Title: Coenzyme A biosynthesis protein 3 (CAB3) in Saccharomyces cerevisiae

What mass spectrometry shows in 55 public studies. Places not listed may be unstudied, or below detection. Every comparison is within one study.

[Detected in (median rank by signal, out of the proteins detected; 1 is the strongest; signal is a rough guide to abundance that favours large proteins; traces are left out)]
* meiotic cells	rank 1400 of 2600 (1 study)
* colonies	rank 1500 of 2500 (1 study)
* cultured cells	rank 1900 of 3600 (47 studies, middle half 1500 to 2200)

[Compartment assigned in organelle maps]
* cytosol	yeast cells

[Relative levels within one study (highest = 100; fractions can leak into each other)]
* fractions of cultured cells: ER membranes, Rtn1 immunoisolation 100, whole 66, crude membranes 63, carbonate-washed membranes 42
* fractions of cultured cells: 30 kDa filter retentate 100, 50 kDa filter retentate 34, 100 kDa filter retentate 32

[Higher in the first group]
* 37 °C for 60 min vs 25 °C, Hsf1-depleted Msn2/4-deleted cells — Saccharomyces cerevisiae cells — 2.8x (n=3)
* Hsf1 depletion with Msn2/Msn4 deletion vs wild type, at 37 °C for 60 min — Saccharomyces cerevisiae cells — 2.6x (n=3)
* 10 h vs 0 h in sporulation medium — diploid SK1 budding yeast cells — 1.5x (n=3)
* desiccated and rehydrated soluble fraction vs total lysate — clarified lysate of Saccharomyces cerevisiae BY4742 cells from log-phase culture — 1.6x (n=3)

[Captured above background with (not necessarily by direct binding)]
* HA-PUB1 WT pull-down vs background control pull-down — anti-HA pull-downs from Saccharomyces cerevisiae cell lysates — 12x (n=5)

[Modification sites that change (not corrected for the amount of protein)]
* S121 phosphorylation (P36076): nitrogen starvation vs exponential growth, wild type — Saccharomyces cerevisiae wild-type cells grown in synthetic dextrose complete medium — 3.1x lower (n=6)
* S139 phosphorylation (P36076): rapamycin for 1 h vs untreated, in npr1 deletion cells — Saccharomyces cerevisiae cells grown in synthetic dextrose complete medium — 1.8x lower (n=3)
* S139 phosphorylation (P36076): starvation vs exponential growth — Saccharomyces cerevisiae BY4741 cells — 5.9x higher (n=2)
* S225 phosphorylation (P36076): starvation vs exponential growth — Saccharomyces cerevisiae BY4741 cells — 46x higher (n=2)
* S233 phosphorylation (P36076): 8 days of starvation vs exponential growth, both untreated — Saccharomyces cerevisiae cells grown in SD medium — 6x higher (n=3)
* S233 phosphorylation (P36076): heat shock vs exponential growth, both untreated — Saccharomyces cerevisiae cells grown in SD medium — 3.3x higher (n=3)
* S233 phosphorylation (P36076): starvation vs exponential growth — Saccharomyces cerevisiae BY4741 cells — 2x higher (n=2)
* S275 phosphorylation (P36076): rim15 deletion vs wild type, both treated with rapamycin for 1 h — Saccharomyces cerevisiae cells grown in synthetic dextrose complete medium — 2.3x higher (n=3)
* S54 phosphorylation (P36076): 8 days of starvation vs exponential growth, both untreated — Saccharomyces cerevisiae cells grown in SD medium — quantified only in day 8 untreated (n=3)
* S81 phosphorylation (P36076): rapamycin for 1 h vs untreated, in npr1 deletion cells — Saccharomyces cerevisiae cells grown in synthetic dextrose complete medium — 2.1x lower (n=3)
* S81 phosphorylation (P36076): nitrogen starvation vs exponential growth, wild type — Saccharomyces cerevisiae wild-type cells grown in synthetic dextrose complete medium — 12x lower (n=6)
* S81 phosphorylation (P36076): starvation vs exponential growth — Saccharomyces cerevisiae BY4741 cells — 17x higher (n=2)